## proS Proline--tRNA ligase in Proteus mirabilis

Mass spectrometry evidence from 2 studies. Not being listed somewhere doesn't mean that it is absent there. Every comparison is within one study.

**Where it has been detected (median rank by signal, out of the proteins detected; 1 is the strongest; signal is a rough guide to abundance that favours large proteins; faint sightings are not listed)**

  cultured cells: rank 110 of 1700 (1 study)
  biofilm (Proteus mirabilis with Escherichia coli): rank 2000 of 5300 (1 study)
  biofilm (Proteus mirabilis with Enterococcus faecalis): rank 1900 of 5000 (1 study)
  biofilm (Proteus mirabilis with Escherichia coli with Enterococcus faecalis): rank 2100 of 5700 (1 study)